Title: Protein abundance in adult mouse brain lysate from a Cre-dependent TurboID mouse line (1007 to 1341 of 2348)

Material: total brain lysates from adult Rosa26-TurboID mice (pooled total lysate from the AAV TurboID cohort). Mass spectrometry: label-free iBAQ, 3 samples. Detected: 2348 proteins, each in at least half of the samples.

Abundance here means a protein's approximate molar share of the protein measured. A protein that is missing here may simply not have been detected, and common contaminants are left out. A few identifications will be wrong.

Gene name,Name,Abundance (ppm),Seen in
Gad1,Glutamate decarboxylase 1,75,3/3
Gid8,Glucose-induced degradation protein 8 homolog,75,3/3
Rpl35a,Large ribosomal subunit protein eL33,75,3/3
Pfdn1,Prefoldin subunit 1,75,3/3
Khsrp,Far upstream element-binding protein 2,74,3/3
Nol3,Nucleolar protein 3,74,3/3
Tsn,Translin,74,3/3
Atp2b3,Calcium-transporting ATPase,74,3/3
Rdx,Radixin,74,3/3
Camk2g,Calcium/calmodulin-dependent protein kinase type II subunit gamma,73,3/3
Rpl17,Large ribosomal subunit protein uL22,73,3/3
Grb2,Growth factor receptor-bound protein 2,73,3/3
Acsl6,Long-chain-fatty-acid--CoA ligase 6,73,3/3
Gabrb3,Gamma-aminobutyric acid receptor subunit beta-3,73,3/3
Ruvbl2,RuvB-like 2,73,3/3
Psme1,Proteasome activator complex subunit 1,73,3/3
Gna11,Guanine nucleotide-binding protein subunit alpha-11,73,3/3
G3bp2,Ras GTPase-activating protein-binding protein 2,72,3/3
Mlf2,Myeloid leukemia factor 2,72,3/3
Fbxo2,F-box only protein 2,72,3/3
Dmxl2,DmX-like protein 2,72,3/3
Fkbp4,Peptidyl-prolyl cis-trans isomerase FKBP4,72,3/3
Psmc6,26S proteasome regulatory subunit 10B,71,3/3
Gmps,GMP synthase [glutamine-hydrolyzing],71,3/3
Ivd,"Isovaleryl-CoA dehydrogenase, mitochondrial",71,3/3
Mpi,Mannose-6-phosphate isomerase,70,3/3
Elob,Elongin-B,70,3/3
Psmc4,26S proteasome regulatory subunit 6B,70,3/3
Akap5,A-kinase anchor protein 5,70,3/3
Epb41l2,Band 4.1-like protein 2,70,3/3
Gnb4,Guanine nucleotide-binding protein subunit beta-4,70,3/3
Bcat1,"Branched-chain-amino-acid aminotransferase, cytosolic",70,3/3
Ass1,Argininosuccinate synthase,70,3/3
Rogdi,Protein rogdi homolog,69,3/3
Ddx3x/D1Pas1,ATP-dependent RNA helicase DDX3X,69,3/3
Endod1,Endonuclease domain-containing 1 protein,69,3/3
Wars1,"Tryptophan--tRNA ligase, cytoplasmic",69,3/3
Maob,Amine oxidase [flavin-containing] B,69,3/3
Rpl4,Large ribosomal subunit protein uL4,69,3/3
Efhd2,EF-hand domain-containing protein D2,69,3/3
Maoa,Amine oxidase [flavin-containing] A,68,3/3
Prkar1b,cAMP-dependent protein kinase type I-beta regulatory subunit,68,3/3
Lta4h,Leukotriene A-4 hydrolase,67,3/3
Twf1,Twinfilin-1,67,3/3
Hebp1,Heme-binding protein 1,67,3/3
Cops4,COP9 signalosome complex subunit 4,67,3/3
Rbmxl1/Rbmx,"RNA binding motif protein, X-linked-like-1",67,3/3
Calu,Calumenin,66,3/3
Eif3j1/Eif3j2,Eukaryotic translation initiation factor 3 subunit J-A,66,3/3
Coq9,"Ubiquinone biosynthesis protein COQ9, mitochondrial",66,3/3
Stam,Signal transducing adapter molecule 1,66,3/3
Ap3b2,AP-3 complex subunit beta-2,65,3/3
Rpl37a,Large ribosomal subunit protein eL43,65,3/3
Trappc6b,Trafficking protein particle complex subunit 6B,65,3/3
Anp32e,Acidic leucine-rich nuclear phosphoprotein 32 family member E,65,3/3
Cdv3,Protein CDV3,65,3/3
Tanc2,Protein TANC2,65,3/3
Uba5,Ubiquitin-like modifier-activating enzyme 5,64,3/3
Prkaca,cAMP-dependent protein kinase catalytic subunit alpha,64,3/3
Mcu,"Calcium uniporter protein, mitochondrial",64,3/3
Scn2b,Sodium channel regulatory subunit beta-2,63,3/3
Mtch1,Mitochondrial carrier homolog 1,63,3/3
Twf2,Twinfilin-2,63,3/3
Ddx1,ATP-dependent RNA helicase DDX1,63,3/3
Lonp1,"Lon protease homolog, mitochondrial",63,3/3
Cd82,CD82 antigen,63,3/3
Farsa,Phenylalanine--tRNA ligase alpha subunit,63,3/3
Gk,Glycerol kinase,63,3/3
Ptbp2,Polypyrimidine tract-binding protein 2,62,3/3
Hyou1,Hypoxia up-regulated protein 1,62,3/3
Ubxn6,UBX domain-containing protein 6,62,3/3
Sec14l2,SEC14-like protein 2,62,3/3
Nptxr,Neuronal pentraxin receptor,62,3/3
Eif3g,Eukaryotic translation initiation factor 3 subunit G,62,3/3
Tmpo,"Lamina-associated polypeptide 2, isoforms alpha/zeta",62,3/3
Rnh1,Ribonuclease inhibitor,62,3/3
Appl1,DCC-interacting protein 13-alpha,62,3/3
Prune2,Protein prune homolog 2,61,3/3
Pin1,Peptidyl-prolyl cis-trans isomerase NIMA-interacting 1,61,3/3
Ppm1a,Protein phosphatase 1A,61,3/3
Map6d1,MAP6 domain-containing protein 1,61,3/3
Pygm,"Glycogen phosphorylase, muscle form",61,3/3
Grm3,Metabotropic glutamate receptor 3,61,3/3
Psmd3,26S proteasome non-ATPase regulatory subunit 3,61,3/3
Mydgf,Myeloid-derived growth factor,61,3/3
Oat,"Ornithine aminotransferase, mitochondrial",61,3/3
Psmd8,26S proteasome non-ATPase regulatory subunit 8,61,3/3
Dpp6,A-type potassium channel modulatory protein DPP6,60,3/3
Flot2,Flotillin-2,60,3/3
Iqsec1,IQ motif and SEC7 domain-containing protein 1,60,3/3
Septin9,Septin-9,60,3/3
Tpp2,Tripeptidyl-peptidase 2,60,3/3
Vgf,Neurosecretory protein VGF,60,3/3
Enpp6,Glycerophosphocholine cholinephosphodiesterase ENPP6,60,3/3
Gprin1,G protein-regulated inducer of neurite outgrowth 1,60,3/3
Mpst,3-mercaptopyruvate sulfurtransferase,60,3/3
Ccdc136,Coiled-coil domain-containing protein 136,60,3/3
Flot1,Flotillin-1,59,3/3
Mmgt1,ER membrane protein complex subunit 5,59,3/3
Ncs1,Neuronal calcium sensor 1,59,3/3
Cpe,Carboxypeptidase E,59,3/3
Mob4,MOB-like protein phocein,59,3/3
Rpl11,Large ribosomal subunit protein uL5,58,3/3
Tmx2,Thioredoxin-related transmembrane protein 2,58,3/3
Opa3,Optic atrophy 3 protein homolog,58,3/3
Cops8,COP9 signalosome complex subunit 8,58,2/3
Erc2,ERC protein 2,58,3/3
Akr1b10,"Aldo-keto reductase family 1, member B10 (aldose reductase)",58,3/3
Rras2,Ras-related protein R-Ras2,58,3/3
Rab3b,Ras-related protein Rab-3B,57,3/3
Trim2,Tripartite motif-containing protein 2,57,3/3
Erp44,Endoplasmic reticulum resident protein 44,57,3/3
Hibch,"3-hydroxyisobutyryl-CoA hydrolase, mitochondrial",57,3/3
Abi2,Abl interactor 2,57,3/3
Hsd17b10,3-hydroxyacyl-CoA dehydrogenase type-2,57,3/3
Cds2,Phosphatidate cytidylyltransferase 2,57,3/3
Mcts1,Malignant T-cell-amplified sequence 1,57,3/3
Pde1a,"Dual specificity calcium/calmodulin-dependent 3',5'-cyclic nucleotide phosphodiesterase 1A",56,3/3
Prkca,Protein kinase C alpha type,56,3/3
Blmh,Bleomycin hydrolase,56,3/3
Ngef,Ephexin-1,56,3/3
Me1,NADP-dependent malic enzyme,56,3/3
Mtdh,Protein LYRIC,56,3/3
Slc25a1,"Tricarboxylate transport protein, mitochondrial",56,3/3
Ube2o,(E3-independent) E2 ubiquitin-conjugating enzyme UBE2O,56,3/3
Ogt,UDP-N-acetylglucosamine--peptide N-acetylglucosaminyltransferase 110 kDa subunit,55,3/3
Iars2,"Isoleucine--tRNA ligase, mitochondrial",55,3/3
Ddb1,DNA damage-binding protein 1,55,3/3
Psmd2,26S proteasome non-ATPase regulatory subunit 2,55,3/3
Snx6,Sorting nexin-6,55,3/3
Vps28,Vacuolar protein sorting-associated protein 28 homolog,55,3/3
Cyth2,Cytohesin-2,54,3/3
Cyp46a1,Cholesterol 24-hydroxylase,54,3/3
Clu,Clusterin,54,3/3
Dhx9,ATP-dependent RNA helicase A,54,3/3
Hadh,"Hydroxyacyl-coenzyme A dehydrogenase, mitochondrial",54,3/3
Scp2,Sterol carrier protein 2,54,3/3
Wdr37,WD repeat-containing protein 37,54,3/3
Ctnnd2,Catenin delta-2,53,3/3
Rgs6,Regulator of G-protein signaling 6,53,3/3
Necab2,N-terminal EF-hand calcium-binding protein 2,53,3/3
Snap29,Synaptosomal-associated protein 29,53,3/3
Eif2s2,Eukaryotic translation initiation factor 2 subunit 2,53,3/3
Jpt1,Jupiter microtubule associated homolog 1,53,3/3
Slc25a46,Mitochondrial outer membrane protein SLC25A46,53,3/3
Rhog,Rho-related GTP-binding protein RhoG,53,2/3
Tmed9,Transmembrane emp24 domain-containing protein 9,52,3/3
Lamtor1,Ragulator complex protein LAMTOR1,52,2/3
Ilf2,Interleukin enhancer-binding factor 2,52,3/3
Fah,Fumarylacetoacetase,52,3/3
Cplx3,Complexin-3,52,3/3
Csnk2b,Casein kinase II subunit beta,52,2/3
Mtarc2,Mitochondrial amidoxime reducing component 2,52,3/3
Pacsin2,Protein kinase C and casein kinase substrate in neurons protein 2,52,3/3
Ago2,Protein argonaute-2,52,3/3
Cdh2,Cadherin-2,52,3/3
Git1,ARF GTPase-activating protein GIT1,51,3/3
Atg3,Ubiquitin-like-conjugating enzyme ATG3,51,3/3
Psmb5,Proteasome subunit beta type-5,51,3/3
Crtc1,CREB-regulated transcription coactivator 1,51,3/3
Hp1bp3,Heterochromatin protein 1-binding protein 3,51,3/3
Usp14,Ubiquitin carboxyl-terminal hydrolase 14,51,3/3
Tf,Serotransferrin,51,3/3
Ssb,Lupus La protein homolog,51,3/3
Slc6a9,Sodium- and chloride-dependent glycine transporter 1,51,3/3
Prepl,Prolyl endopeptidase-like,51,3/3
Dlg2,Disks large homolog 2,50,3/3
Psmd1,26S proteasome non-ATPase regulatory subunit 1,50,3/3
Hnrnpdl,Heterogeneous nuclear ribonucleoprotein D-like,50,3/3
Atp6v1g1,V-type proton ATPase subunit G 1,50,3/3
Eps15l1,Epidermal growth factor receptor substrate 15-like 1,50,3/3
RTRAF,"RNA transcription, translation and transport factor protein",50,3/3
Them4,Acyl-coenzyme A thioesterase THEM4,50,3/3
Cab39,Calcium-binding protein 39,50,3/3
Timm8b,Mitochondrial import inner membrane translocase subunit Tim8 B,49,3/3
Rps21,Small ribosomal subunit protein eS21,49,3/3
Mapre1,Microtubule-associated protein RP/EB family member 1,49,3/3
Cyria,CYFIP-related Rac1 interactor A,49,3/3
Acsbg1,Long-chain-fatty-acid--CoA ligase ACSBG1,49,3/3
Nlgn3,Neuroligin-3,49,3/3
Celf2,CUGBP Elav-like family member 2,49,3/3
Dlg3,Disks large homolog 3,48,3/3
Retreg2,Reticulophagy regulator 2,48,3/3
Prkar1a,cAMP-dependent protein kinase type I-alpha regulatory subunit,48,3/3
Emc2,ER membrane protein complex subunit 2,48,3/3
Hnrnpm,Heterogeneous nuclear ribonucleoprotein M,48,3/3
Nucb1,Nucleobindin-1,48,3/3
Gnal,Guanine nucleotide-binding protein G(olf) subunit alpha,48,3/3
Eif5,Eukaryotic translation initiation factor 5,48,3/3
Rwdd1,RWD domain-containing protein 1,47,3/3
Adap1,ArfGAP with dual PH domains 1,47,3/3
Cops3,COP9 signalosome complex subunit 3,47,3/3
Magohb/Magoh,Protein mago nashi homolog 2,47,3/3
Chordc1,Cysteine and histidine-rich domain-containing protein 1,47,3/3
Scamp3,Secretory carrier-associated membrane protein 3,47,3/3
Fam162a,Protein FAM162A,47,3/3
Cbx3,Chromobox protein homolog 3,47,3/3
Adss2,Adenylosuccinate synthetase isozyme 2,47,3/3
Hnrnph2,Heterogeneous nuclear ribonucleoprotein H2,47,3/3
Pex5l,PEX5-related protein,47,3/3
Myef2,Myelin expression factor 2,47,3/3
Nif3l1,NIF3-like protein 1,47,3/3
Pak3,Serine/threonine-protein kinase PAK 3,47,3/3
Rab18,Ras-related protein Rab-18,46,3/3
Gsr,"Glutathione reductase, mitochondrial",46,3/3
Pak2,Serine/threonine-protein kinase PAK 2,46,3/3
Rnf14,E3 ubiquitin-protein ligase RNF14,46,3/3
Dnajc11,DnaJ homolog subfamily C member 11,46,3/3
Aldh9a1,4-trimethylaminobutyraldehyde dehydrogenase,46,3/3
Hdac2,Histone deacetylase 2,46,3/3
Rraga/Rragb,Ras-related GTP-binding protein A,45,3/3
Caskin1,Caskin-1,45,3/3
Sacm1l,Phosphatidylinositol-3-phosphatase SAC1,45,3/3
Ppp1r11,TCTEX5 isoform 2,45,3/3
Arhgap44,Rho GTPase-activating protein 44,45,3/3
Nars1,"Asparagine--tRNA ligase, cytoplasmic",45,3/3
Syt7,Synaptotagmin-7,45,3/3
Gnpda2,Glucosamine-6-phosphate deaminase 2,45,3/3
Myo18a,Unconventional myosin-XVIIIa,45,3/3
Scrn3,Secernin-3,45,3/3
Ppp2r5e,Serine/threonine-protein phosphatase 2A 56 kDa regulatory subunit epsilon isoform,45,3/3
Nit2,Omega-amidase NIT2,44,3/3
Pcyox1,Prenylcysteine oxidase 1,44,3/3
Aimp1,Aminoacyl tRNA synthase complex-interacting multifunctional protein 1,44,3/3
Aldh1b1,"Aldehyde dehydrogenase X, mitochondrial",44,3/3
Hnrnpa0,Heterogeneous nuclear ribonucleoprotein A0,44,3/3
Prmt1,Protein arginine N-methyltransferase 1,44,3/3
Nfs1,Cysteine desulfurase,44,3/3
Myh9,Myosin-9,44,3/3
Scg2,Secretogranin-2,44,3/3
Acsf2,"Medium-chain acyl-CoA ligase ACSF2, mitochondrial",44,3/3
Psma4,Proteasome subunit alpha type-4,44,3/3
Cryz,Quinone oxidoreductase,44,3/3
Slc25a18,Mitochondrial glutamate carrier 2,44,3/3
Mobp,Myelin-associated oligodendrocyte basic protein,43,3/3
Eif3i,Eukaryotic translation initiation factor 3 subunit I,43,3/3
Ap3m2,AP-3 complex subunit mu-2,43,3/3
Cask,Peripheral plasma membrane protein CASK,43,3/3
Pycr3,Pyrroline-5-carboxylate reductase 3,43,2/3
Sh3gl1,Endophilin-A2,43,3/3
Lnpk,Endoplasmic reticulum junction formation protein lunapark,42,3/3
Sult4a1,Sulfotransferase 4A1,42,3/3
Pgrmc2,Membrane-associated progesterone receptor component 2,42,3/3
Pcyt2,Ethanolamine-phosphate cytidylyltransferase,42,3/3
Vps25,Vacuolar protein-sorting-associated protein 25,42,3/3
Srsf7,Serine/arginine-rich splicing factor 7,42,3/3
Hnrnpll,Heterogeneous nuclear ribonucleoprotein L-like,42,3/3
Srsf5,Serine/arginine-rich splicing factor 5,42,2/3
Stx7,Syntaxin-7,42,3/3
Q8C3W1,Uncharacterized protein C1orf198 homolog,42,3/3
Epdr1,Mammalian ependymin-related protein 1,42,2/3
Aspa,Aspartoacylase,42,3/3
Kif21a,Kinesin-like protein KIF21A,42,3/3
Erlin2,Erlin-2,42,3/3
Ipo5,Importin-5,42,3/3
App,Amyloid-beta precursor protein,42,3/3
Wdr47,WD repeat-containing protein 47,42,3/3
Capza1,F-actin-capping protein subunit alpha-1,42,3/3
Agap3,"Arf-GAP with GTPase, ANK repeat and PH domain-containing protein 3",42,3/3
Ttc1,Tetratricopeptide repeat protein 1,41,3/3
Acaa1a/Acaa1b,"3-ketoacyl-CoA thiolase A, peroxisomal",41,3/3
Timm44,Mitochondrial import inner membrane translocase subunit TIM44,41,3/3
Pafah1b3,Platelet-activating factor acetylhydrolase IB subunit alpha1,41,3/3
Ppp5c,Serine/threonine-protein phosphatase 5,41,3/3
Ntrk2,BDNF/NT-3 growth factors receptor,41,3/3
Psmc3,26S proteasome regulatory subunit 6A,41,3/3
Fam131b,Protein FAM131B,40,3/3
Snrpd2,Small nuclear ribonucleoprotein Sm D2,40,3/3
Abhd6,Monoacylglycerol lipase ABHD6,40,3/3
Madd,MAP kinase-activating death domain protein,40,3/3
Psmb1,Proteasome subunit beta type-1,40,3/3
Cnn3,Calponin-3,40,3/3
Rap1gap,Rap1 GTPase-activating protein 1,40,3/3
Ephx1,Epoxide hydrolase 1,40,3/3
Sqstm1,Sequestosome-1,40,3/3
Pck2,"Phosphoenolpyruvate carboxykinase [GTP], mitochondrial",40,3/3
Rnpep,Aminopeptidase B,39,3/3
Pip4k2c,Phosphatidylinositol 5-phosphate 4-kinase type-2 gamma,39,3/3
Snd1,Staphylococcal nuclease domain-containing protein 1,39,3/3
Rab8b,Ras-related protein Rab-8B,39,3/3
Isca1,"Iron-sulfur cluster assembly 1 homolog, mitochondrial",39,2/3
Ppp1r14a,Protein phosphatase 1 regulatory subunit 14A,39,2/3
Agpat1,1-acyl-sn-glycerol-3-phosphate acyltransferase alpha,39,3/3
Ciapin1,Anamorsin,39,3/3
Vbp1,Prefoldin subunit 3,38,3/3
Atic,Bifunctional purine biosynthesis protein ATIC,38,3/3
Psmd13,26S proteasome non-ATPase regulatory subunit 13,38,3/3
Ist1,IST1 homolog,38,3/3
Rasal1,RasGAP-activating-like protein 1,38,3/3
Slc39a10,Zinc transporter ZIP10,38,3/3
Plppr4,Phospholipid phosphatase-related protein type 4,38,3/3
Ube2k,Ubiquitin-conjugating enzyme E2 K,38,3/3
Pals2,Protein PALS2,38,3/3
Mtcl3,Microtubule cross-linking factor 3,38,3/3
Setd7,Histone-lysine N-methyltransferase SETD7,38,3/3
Mpp3,MAGUK p55 subfamily member 3,38,3/3
Atxn10,Ataxin-10,38,3/3
Isoc2a,Isochorismatase domain-containing protein 2A,37,3/3
Ap1g1,AP-1 complex subunit gamma-1,37,3/3
Snx1,Sorting nexin-1,37,3/3
Samm50,Sorting and assembly machinery component 50 homolog,37,3/3
Txndc5,Thioredoxin domain-containing protein 5,37,3/3
Serpinb6,Serpin B6,37,3/3
Ilf3,Interleukin enhancer-binding factor 3,37,3/3
Cdipt,CDP-diacylglycerol--inositol 3-phosphatidyltransferase,37,3/3
Acad9,"Complex I assembly factor ACAD9, mitochondrial",37,3/3
Ganab,Neutral alpha-glucosidase AB,37,3/3
Thop1,Thimet oligopeptidase,37,3/3
Ptrh2,"Peptidyl-tRNA hydrolase 2, mitochondrial",37,3/3
Me2,"NAD-dependent malic enzyme, mitochondrial",36,3/3
Snx2,Sorting nexin-2,36,3/3
Acot2/Acot1,"Acyl-coenzyme A thioesterase 2, mitochondrial",36,3/3
Ppfia3,Liprin-alpha-3,36,3/3
Ppp1r14b,Protein phosphatase 1 regulatory subunit 14B,36,3/3
Cmas,N-acylneuraminate cytidylyltransferase,36,3/3
Pclo,Protein piccolo,36,3/3
Tbcb,Tubulin-folding cofactor B,36,3/3
Ptpn11,Tyrosine-protein phosphatase non-receptor type 11,36,3/3
Arcn1,Coatomer subunit delta,36,3/3
Smap2,Stromal membrane-associated protein 2,36,3/3
Shank3,SH3 and multiple ankyrin repeat domains protein 3,36,3/3
Gabbr2,Gamma-aminobutyric acid type B receptor subunit 2,36,3/3
Tiprl,TIP41-like protein,36,3/3
Yars1,"Tyrosine--tRNA ligase, cytoplasmic",36,3/3
Map4,Microtubule-associated protein 4,35,3/3
Suclg2,"Succinate--CoA ligase [GDP-forming] subunit beta, mitochondrial",35,3/3
Stxbp5l,Syntaxin-binding protein 5-like,35,3/3
Arhgdib,Rho GDP-dissociation inhibitor 2,35,3/3
Pdcd6ip,Programmed cell death 6-interacting protein,35,3/3
Por,NADPH--cytochrome P450 reductase,35,3/3
Eif4a3,Eukaryotic initiation factor 4A-III,34,3/3
Tln2,Talin-2,34,3/3
Ccsap,"Centriole, cilia and spindle-associated protein",34,3/3
Slc25a25,Mitochondrial adenyl nucleotide antiporter SLC25A25,34,3/3
Ubxn1,UBX domain-containing protein 1,34,3/3